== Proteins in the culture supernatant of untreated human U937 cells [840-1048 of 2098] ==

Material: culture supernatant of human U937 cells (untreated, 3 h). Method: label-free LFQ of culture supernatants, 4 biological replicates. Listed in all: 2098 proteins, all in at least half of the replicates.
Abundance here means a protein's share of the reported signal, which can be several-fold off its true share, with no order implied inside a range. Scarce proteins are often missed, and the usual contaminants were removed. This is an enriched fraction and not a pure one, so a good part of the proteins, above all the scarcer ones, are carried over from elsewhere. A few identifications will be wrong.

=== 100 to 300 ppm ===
  Putative protein-lysine deacylase ABHD14B (ABHD14B) [Q96IU4] | annotated in: cytoplasm and nucleus
  Actin-like protein 6A (ACTL6A) [O96019] | annotated in: nucleus
  Aminoacylase-1 (ACY1) [Q03154] | annotated in: cytoplasm
  Neuroblast differentiation-associated protein AHNAK (AHNAK) [Q09666] | annotated in: nucleus
  Amyloid-beta precursor protein (APP) [P05067] | annotated in: cell membrane and membrane
  Rho guanine nucleotide exchange factor 1 (ARHGEF1) [Q92888] | annotated in: cytoplasm and membrane
  Beta-arrestin-1 (ARRB1) [P49407] | annotated in: cytoplasm and nucleus
  V-type proton ATPase subunit G 1 (ATP6V1G1/ATP6V1G2) [O75348] | annotated in: apical cell membrane
  Ataxin-2-like protein (ATXN2L) [Q8WWM7] | annotated in: membrane and cytoplasm
  Azurocidin (AZU1) [P20160] | annotated in: cytoplasmic granule membrane
  Coiled-coil domain-containing protein 25 (CCDC25) [Q86WR0] | annotated in: cell membrane and endomembrane system
  Cyclin-dependent kinase 6 (CDK6) [Q00534] | annotated in: cytoplasm and nucleus
  Clustered mitochondria protein homolog (CLUH) [O75153] | annotated in: cytoplasm and cytoplasmic granule
  Calponin-2 (CNN2) [Q99439]
  CCR4-NOT transcription complex subunit 1 (CNOT1) [A5YKK6] | annotated in: cytoplasm and p-body
  Coatomer subunit epsilon (COPE) [O14579] | annotated in: cytoplasm and Golgi
  Coronin-1B (CORO1B) [Q9BR76] | annotated in: cytoplasm and cytoskeleton
  Coronin-7 (CORO7) [P57737] | annotated in: Golgi and cytoplasmic vesicle
  Casein kinase II subunit alpha (CSNK2A1/CSNK2A3) [P68400] | annotated in: nucleus
  Cleavage stimulation factor subunit 2 (CSTF2/CSTF2T) [P33240] | annotated in: nucleus
  Dipeptidyl peptidase 1 (CTSC) [P53634] | annotated in: lysosome
  Cullin-4A (CUL4A) [Q13619]
  Protein CutA (CUTA) [O60888]
  m7GpppX diphosphatase (DCPS) [Q96C86] | annotated in: cytoplasm and nucleus
  Dynactin subunit 2 (DCTN2) [Q13561] | annotated in: cytoplasm and cytoskeleton
  DNA fragmentation factor subunit alpha (DFFA) [O00273] | annotated in: cytoplasm
  Deoxyhypusine synthase (DHPS) [P49366]
  Aspartyl aminopeptidase (DNPEP) [Q9ULA0] | annotated in: cytoplasm
  Dihydropyrimidine dehydrogenase [NADP(+)] (DPYD) [Q12882] | annotated in: cytoplasm
  Developmentally-regulated GTP-binding protein 1 (DRG1) [Q9Y295] | annotated in: nucleus and cytoplasm
  Dynein light chain 1, cytoplasmic (DYNLL1) [P63167] | annotated in: cytoplasm and cytoskeleton
  Eukaryotic translation initiation factor 3 subunit H (EIF3H) [O15372] | annotated in: cytoplasm
  Eukaryotic translation initiation factor 3 subunit K (EIF3K) [Q9UBQ5] | annotated in: nucleus and cytoplasm
  FAS-associated factor 1 (FAF1) [Q9UNN5] | annotated in: nucleus
  Glutamine--fructose-6-phosphate aminotransferase [isomerizing] 1 (GFPT1) [Q06210]
  Guanine nucleotide-binding protein G(I)/G(S)/G(T) subunit beta-1 (GNB1) [P62873]
  Glucosamine-6-phosphate deaminase 1 (GNPDA1) [P46926] | annotated in: cytoplasm
  Hydroxyacyl-coenzyme A dehydrogenase, mitochondrial (HADH) [Q16836] | annotated in: mitochondrion
  Host cell factor 1 (HCFC1) [P51610] | annotated in: cytoplasm and nucleus
  Non-histone chromosomal protein HMG-17 (HMGN2) [P05204] | annotated in: nucleus and cytoplasm
  Heterogeneous nuclear ribonucleoprotein A0 (HNRNPA0) [Q13151] | annotated in: nucleus
  Heterochromatin protein 1-binding protein 3 (HP1BP3) [Q5SSJ5] | annotated in: nucleus and chromosome
  Phosphatidylinositol 3,4,5-trisphosphate 5-phosphatase 1 (INPP5D) [Q92835] | annotated in: cytoplasm and cell membrane
  Kelch repeat and BTB domain-containing protein 11 (KBTBD11) [O94819]
  U6 snRNA-associated Sm-like protein LSm8 (LSM8) [O95777] | annotated in: nucleus
  Acyl-protein thioesterase 1 (LYPLA1) [O75608] | annotated in: cytoplasm and cell membrane
  Lysozyme C (LYZ) [P61626] | annotated in: secreted
  Dual specificity mitogen-activated protein kinase kinase 2 (MAP2K2) [P36507] | annotated in: cytoplasm and membrane
  MAP kinase-activated protein kinase 3 (MAPKAPK3) [Q16644] | annotated in: nucleus and cytoplasm
  Mannose-6-phosphate isomerase (MPI) [P34949] | annotated in: cytoplasm
  DNA mismatch repair protein Msh2 (MSH2) [P43246] | annotated in: nucleus and chromosome
  Glycylpeptide N-tetradecanoyltransferase 1 (NMT1) [P30419] | annotated in: cytoplasm and cytosol
  Nuclear mitotic apparatus protein 1 (NUMA1) [Q14980] | annotated in: nucleus and nucleoplasm
  Prolyl 3-hydroxylase 1 (P3H1) [Q32P28] | annotated in: endoplasmic reticulum and secreted
  Sister chromatid cohesion protein PDS5 homolog A (PDS5A) [Q29RF7] | annotated in: nucleus
  Phosphatidylinositol 3-kinase regulatory subunit alpha (PIK3R1) [P27986]
  Phospholipase A-2-activating protein (PLAA) [Q9Y263] | annotated in: nucleus and cytoplasm
  Protein PML (PML) [P29590] | annotated in: nucleus and nucleoplasm
  Protein phosphatase 3 catalytic subunit alpha (PPP3CA) [Q08209] | annotated in: cytoplasm and cell membrane
  Serine/threonine-protein phosphatase 6 regulatory subunit 1 (PPP6R1) [Q9UPN7] | annotated in: cytoplasm
  PML-RARA-regulated adapter molecule 1 (PRAM1) [Q96QH2]
  Peroxiredoxin-4 (PRDX4) [Q13162] | annotated in: cytoplasm and endoplasmic reticulum
  Protein kinase C delta type (PRKCD) [Q05655] | annotated in: cytoplasm and perinuclear region
  Pre-mRNA-processing-splicing factor 8 (PRPF8) [Q6P2Q9] | annotated in: nucleus
  26S proteasome non-ATPase regulatory subunit 10 (PSMD10) [O75832] | annotated in: cytoplasm and nucleus
  26S proteasome non-ATPase regulatory subunit 14 (PSMD14) [O00487]
  Proteasome inhibitor PI31 subunit (PSMF1) [Q92530] | annotated in: cytoplasm and endoplasmic reticulum
  Serine/threonine-protein phosphatase 2A activator (PTPA) [Q15257] | annotated in: cytoplasm and nucleus
  Poly(U)-binding-splicing factor PUF60 (PUF60) [Q9UHX1] | annotated in: nucleus
  RNA-binding protein RO60 (RO60) [P10155] | annotated in: cytoplasm
  Ribosomal protein S6 kinase alpha-3 (RPS6KA3) [P51812] | annotated in: nucleus and cytoplasm
  Scaffold attachment factor B1 (SAFB) [Q15424] | annotated in: nucleus
  Serine--tRNA ligase, cytoplasmic (SARS1) [P49591] | annotated in: cytoplasm and nucleus
  Protein SEC13 homolog (SEC13) [P55735] | annotated in: cytoplasmic vesicle and copii-coated vesicle membrane
  Protein transport protein Sec23B (SEC23B) [Q15437] | annotated in: cytoplasmic vesicle and copii-coated vesicle membrane
  Protein transport protein Sec24D (SEC24D) [O94855] | annotated in: cytoplasmic vesicle and copii-coated vesicle membrane
  Septin-2 (SEPTIN2) [Q15019] | annotated in: cytoplasm and cytoskeleton
  SH3 domain-containing kinase-binding protein 1 (SH3KBP1) [Q96B97] | annotated in: cytoplasm and cytoskeleton
  U1 small nuclear ribonucleoprotein 70 kDa (SNRNP70) [P08621] | annotated in: nucleus and nucleoplasm
  U1 small nuclear ribonucleoprotein A (SNRPA) [P09012] | annotated in: nucleus
  Serine/arginine-rich splicing factor 9 (SRSF9) [Q13242] | annotated in: nucleus
  Single-stranded DNA-binding protein, mitochondrial (SSBP1) [Q04837] | annotated in: mitochondrion
  Tyrosine-protein kinase SYK (SYK) [P43405] | annotated in: cell membrane and cytoplasm
  Transferrin receptor protein 1 (TFRC) [P02786] | annotated in: cell membrane and melanosome
  Thyroid hormone receptor-associated protein 3 (THRAP3) [Q9Y2W1] | annotated in: nucleus and nucleoplasm
  Transportin-1 (TNPO1) [Q92973] | annotated in: cytoplasm and nucleus
  Tubulin beta-8 chain (TUBB8/TUBB8B) [Q3ZCM7] | annotated in: cytoplasm and cytoskeleton
  Alpha-taxilin (TXLNA) [P40222]
  UDP-N-acetylhexosamine pyrophosphorylase (UAP1) [Q16222] | annotated in: cytoplasm and cytosol
  UDP-N-acetylhexosamine pyrophosphorylase-like protein 1 (UAP1L1) [Q3KQV9]
  Ubiquitin carboxyl-terminal hydrolase 15 (USP15) [Q9Y4E8] | annotated in: cytoplasm and nucleus
  Vasodilator-stimulated phosphoprotein (VASP) [P50552] | annotated in: cytoplasm and cytoskeleton
  Methylosome protein WDR77 (WDR77) [Q9BQA1] | annotated in: nucleus and cytoplasm
  WD repeat-containing protein 82 (WDR82) [Q6UXN9] | annotated in: nucleus and chromosome

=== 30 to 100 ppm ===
  Angio-associated migratory cell protein (AAMP) [Q13685] | annotated in: cell membrane and cytoplasm
  L-aminoadipate-semialdehyde dehydrogenase-phosphopantetheinyl transferase (AASDHPPT) [Q9NRN7] | annotated in: cytoplasm and cytosol
  Acylphosphatase-2 (ACYP2) [P14621]
  ADP-ribosylhydrolase ARH3 (ADPRS) [Q9NX46] | annotated in: nucleus and cytoplasm
  AP-2 complex subunit beta (AP2B1) [P63010] | annotated in: cell membrane and membrane
  Acylamino-acid-releasing enzyme (APEH) [P13798] | annotated in: cytoplasm
  Apoptosis inhibitor 5 (API5) [Q9BZZ5] | annotated in: nucleus and cytoplasm
  Apolipoprotein B receptor (APOBR) [Q0VD83] | annotated in: cell membrane
  Damage-control phosphatase ARMT1 (ARMT1) [Q9H993]
  BH3-interacting domain death agonist (BID) [P55957] | annotated in: cytoplasm and mitochondrion
  Calpain-1 catalytic subunit (CAPN1) [P07384] | annotated in: cytoplasm and cell membrane
  Histone-arginine methyltransferase CARM1 (CARM1) [Q86X55] | annotated in: nucleus and cytoplasm
  Chromodomain-helicase-DNA-binding protein 4 (CHD4) [Q14839] | annotated in: nucleus and cytoplasm
  Coatomer subunit beta (COPB1) [P53618] | annotated in: cytoplasm and Golgi
  Coatomer subunit gamma-1 (COPG1) [Q9Y678] | annotated in: cytoplasm and Golgi
  COP9 signalosome complex subunit 3 (COPS3) [Q9UNS2] | annotated in: cytoplasm and nucleus
  Copine-1 (CPNE1) [Q99829] | annotated in: nucleus and cytoplasm
  Casein kinase II subunit beta (CSNK2B) [P67870] | annotated in: nucleus
  DAZ-associated protein 1 (DAZAP1) [Q96EP5] | annotated in: cytoplasm and nucleus
  ATP-dependent RNA helicase DDX19A (DDX19A/DDX19B) [Q9NUU7] | annotated in: cytoplasm and nucleus
  ATP-dependent RNA helicase DDX39A (DDX39A) [O00148] | annotated in: nucleus and cytoplasm
  Dynamin-1-like protein (DNM1L) [O00429] | annotated in: cytoplasm and cytosol
  Dynamin-2 (DNM2) [P50570] | annotated in: cytoplasm and cytoskeleton
  Dipeptidyl peptidase 9 (DPP9) [Q86TI2] | annotated in: cytoplasm and cytosol
  Cytoplasmic dynein 2 heavy chain 1 (DYNC2H1) [Q8NCM8] | annotated in: cytoplasm and cytoskeleton
  Eukaryotic translation initiation factor 3 subunit F (EIF3F) [O00303] | annotated in: cytoplasm
  Eukaryotic translation initiation factor 3 subunit M (EIF3M) [Q7L2H7] | annotated in: cytoplasm
  Enolase-phosphatase E1 (ENOPH1) [Q9UHY7] | annotated in: cytoplasm and nucleus
  Epidermal growth factor receptor substrate 15 (EPS15) [P42566] | annotated in: cytoplasm and cell membrane
  Protein FAM50A (FAM50A) [Q14320] | annotated in: nucleus
  Protein FAM98B (FAM98B) [Q52LJ0] | annotated in: nucleus and cytoplasm
  Glutamine amidotransferase-like class 1 domain-containing protein 3, mitochondrial (GATD3) [P0DPI2] | annotated in: mitochondrion
  Stalled ribosome sensor GCN1 (GCN1) [Q92616] | annotated in: cytoplasm
  Glutathione peroxidase 1 (GPX1) [P07203] | annotated in: cytoplasm and mitochondrion
  Beta-adrenergic receptor kinase 1 (GRK2) [P25098] | annotated in: cytoplasm and cell membrane
  Progranulin (GRN) [P28799] | annotated in: secreted and lysosome
  Gelsolin (GSN) [P06396] | annotated in: cytoplasm and cytoskeleton
  HBS1-like protein (HBS1L) [Q9Y450] | annotated in: cytoplasm
  5'-deoxynucleotidase HDDC2 (HDDC2) [Q7Z4H3]
  Vigilin (HDLBP) [Q00341] | annotated in: cytoplasm and nucleus
  Non-histone chromosomal protein HMG-14 (HMGN1) [P05114] | annotated in: nucleus and cytoplasm
  Isoleucine--tRNA ligase, mitochondrial (IARS2) [Q9NSE4] | annotated in: mitochondrion
  Insulin-like growth factor 2 mRNA-binding protein 3 (IGF2BP3) [O00425] | annotated in: nucleus and cytoplasm
  Jupiter microtubule associated homolog 1 (JPT1) [Q9UK76] | annotated in: nucleus and cytoplasm
  Galectin-9 (LGALS9) [O00182] | annotated in: cytoplasm and nucleus
  DNA ligase 1 (LIG1) [P18858] | annotated in: nucleus
  LIM and senescent cell antigen-like-containing domain protein 1 (LIMS1) [P48059] | annotated in: cell junction and focal adhesion
  Leupaxin (LPXN) [O60711] | annotated in: cytoplasm and cell junction
  U6 snRNA-associated Sm-like protein LSm2 (LSM2) [Q9Y333] | annotated in: nucleus
  U6 snRNA-associated Sm-like protein LSm6 (LSM6) [P62312] | annotated in: cytoplasm and nucleus
  Protein LTV1 homolog (LTV1) [Q96GA3] | annotated in: cytoplasm
  Core histone macro-H2A.1 (MACROH2A1) [O75367] | annotated in: nucleus and chromosome
  Methylthioribose-1-phosphate isomerase (MRI1) [Q9BV20] | annotated in: nucleus and cytoplasm
  Metallothionein-2 (MT2A/MT1G/MT1M) [P02795]
  5-formyltetrahydrofolate cyclo-ligase (MTHFS) [P49914] | annotated in: cytoplasm
  N-alpha-acetyltransferase 50 (NAA50) [Q9GZZ1] | annotated in: cytoplasm and nucleus
  Condensin complex subunit 1 (NCAPD2) [Q15021] | annotated in: nucleus and cytoplasm
  Acyl carrier protein, mitochondrial (NDUFAB1) [O14561] | annotated in: mitochondrion
  Nucleolar protein 56 (NOP56) [O00567] | annotated in: nucleus and nucleolus
  NPC intracellular cholesterol transporter 2 (NPC2) [P61916] | annotated in: secreted and endoplasmic reticulum
  RNA cytosine C(5)-methyltransferase NSUN2 (NSUN2) [Q08J23] | annotated in: nucleus and nucleolus
  NudC domain-containing protein 1 (NUDCD1) [Q96RS6] | annotated in: cytoplasm and nucleus
  Oxidized purine nucleoside triphosphate hydrolase (NUDT1) [P36639] | annotated in: cytoplasm and cytosol
  Oxysterol-binding protein 1 (OSBP) [P22059] | annotated in: cytoplasm and cytosol
  Lymphokine-activated killer T-cell-originated protein kinase (PBK) [Q96KB5]
  PCNA-associated factor (PCLAF) [Q15004] | annotated in: nucleus and cytoplasm
  Pericentriolar material 1 protein (PCM1) [Q15154] | annotated in: cytoplasm and cytoskeleton
  Ethanolamine-phosphate cytidylyltransferase (PCYT2) [Q99447]
  Phosducin-like protein 3 (PDCL3) [Q9H2J4] | annotated in: cytoplasm and perinuclear region
  Prefoldin subunit 4 (PFDN4) [Q9NQP4] | annotated in: nucleus and cytoplasm
  Phosphomevalonate kinase (PMVK) [Q15126] | annotated in: cytoplasm and cytosol
  DNA-directed RNA polymerases I, II, and III subunit RPABC3 (POLR2H) [P52434] | annotated in: nucleus and nucleolus
  Serine/threonine-protein phosphatase PP1-beta catalytic subunit (PPP1CB) [P62140] | annotated in: cytoplasm and nucleus
  Protein phosphatase inhibitor 2 (PPP1R2/PPP1R2B) [P41236]
  Serine/threonine-protein phosphatase 2A catalytic subunit alpha isoform (PPP2CA) [P67775] | annotated in: cytoplasm and nucleus
  Proteasome subunit beta type-5 (PSMB5) [P28074] | annotated in: cytoplasm and nucleus
  26S proteasome non-ATPase regulatory subunit 5 (PSMD5) [Q16401]
  Dihydropteridine reductase (QDPR) [P09417]
  Resistin (RETN) [Q9HD89] | annotated in: secreted
  Rho-related GTP-binding protein RhoG (RHOG) [P84095] | annotated in: cell membrane
  Replication protein A 32 kDa subunit (RPA2) [P15927] | annotated in: nucleus and pml body
  Ribosomal protein eL42-like (RPL36AL/RPL36A) [Q969Q0] | annotated in: cytoplasm
  Ribosomal L1 domain-containing protein 1 (RSL1D1) [O76021] | annotated in: nucleus and nucleolus
  Spliceosome associated factor 3, U4/U6 recycling protein (SART3) [Q15020] | annotated in: nucleus and nucleoplasm
  Protein transport protein Sec31A (SEC31A) [O94979] | annotated in: cytoplasm and cytoplasmic vesicle
  Septin-6 (SEPTIN6) [Q14141] | annotated in: cytoplasm and cytoskeleton
  Superkiller complex protein 3 (SKIC3) [Q6PGP7] | annotated in: cytoplasm and nucleus
  Superkiller complex protein 8 (SKIC8) [Q9GZS3] | annotated in: nucleus and cytoplasm
  STE20-like serine/threonine-protein kinase (SLK) [Q9H2G2] | annotated in: cytoplasm
  SWI/SNF-related matrix-associated actin-dependent regulator of chromatin subfamily A member 5 (SMARCA5) [O60264] | annotated in: nucleus and chromosome
  U2 small nuclear ribonucleoprotein A' (SNRPA1) [P09661] | annotated in: nucleus
  Small nuclear ribonucleoprotein Sm D1 (SNRPD1) [P62314] | annotated in: cytoplasm and cytosol
  Signal recognition particle 9 kDa protein (SRP9) [P49458] | annotated in: cytoplasm
  Serine/arginine repetitive matrix protein 2 (SRRM2) [Q9UQ35] | annotated in: nucleus
  Serine/threonine-protein kinase 26 (STK26) [Q9P289] | annotated in: cytoplasm and Golgi
  STE20/SPS1-related proline-alanine-rich protein kinase (STK39) [Q9UEW8] | annotated in: cytoplasm and nucleus
  Switch-associated protein 70 (SWAP70) [Q9UH65] | annotated in: cytoplasm and cell membrane
  Tubulin-specific chaperone E (TBCE) [Q15813] | annotated in: cytoplasm and cytoskeleton
  F-box-like/WD repeat-containing protein TBL1XR1 (TBL1XR1) [Q9BZK7] | annotated in: nucleus
  Metalloproteinase inhibitor 1 (TIMP1) [P01033] | annotated in: secreted
  E3 ubiquitin/ISG15 ligase TRIM25 (TRIM25) [Q14258] | annotated in: cytoplasm and stress granule
  Translin (TSN) [Q15631] | annotated in: cytoplasm and nucleus
  Tetratricopeptide repeat protein 1 (TTC1) [Q99614]
  Thioredoxin domain-containing protein 12 (TXNDC12) [O95881] | annotated in: endoplasmic reticulum
  NEDD8-activating enzyme E1 catalytic subunit (UBA3) [Q8TBC4]
  Ubiquitin-like modifier-activating enzyme 6 (UBA6) [A0AVT1]
  Ubiquitin-associated protein 2-like (UBAP2L) [Q14157] | annotated in: nucleus and chromosome
  E3 ubiquitin-protein ligase UHRF1 (UHRF1) [Q96T88] | annotated in: nucleus
  Ubiquitin carboxyl-terminal hydrolase 10 (USP10) [Q14694] | annotated in: cytoplasm and nucleus
  Proto-oncogene vav (VAV1) [P15498]
  WD repeat and FYVE domain-containing protein 1 (WDFY1) [Q8IWB7] | annotated in: early endosome
  Ribosome biogenesis protein WDR12 (WDR12) [Q9GZL7] | annotated in: nucleus and nucleolus
  Exportin-7 (XPO7) [Q9UIA9] | annotated in: cytoplasm and nucleus
  Zinc finger CCCH domain-containing protein 15 (ZC3H15) [Q8WU90] | annotated in: cytoplasm and nucleus
  Zinc finger protein ZPR1 (ZPR1) [O75312] | annotated in: nucleus and nucleolus